Title: Francisella tularensis rpsM – Small ribosomal subunit protein uS13

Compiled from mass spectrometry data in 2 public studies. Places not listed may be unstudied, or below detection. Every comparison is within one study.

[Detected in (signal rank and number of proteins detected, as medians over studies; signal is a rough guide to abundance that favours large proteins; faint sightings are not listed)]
* cultured cells — no. 68 of 1300 (1 study)

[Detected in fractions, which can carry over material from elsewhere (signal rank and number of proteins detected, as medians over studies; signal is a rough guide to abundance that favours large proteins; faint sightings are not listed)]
* cultured cells, membranes — no. 29 of 1100 (1 study)

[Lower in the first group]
* membrane-enriched fraction of Francisella tularensis subsp. novicida U112 cultures | lpxD1 null mutant vs wild type, both at 21 °C | 2x (n=3)
* membrane-enriched fraction of Francisella tularensis subsp. novicida U112 cultures | lpxD1 null mutant vs wild type, both at 25 °C | 1.7x (n=3)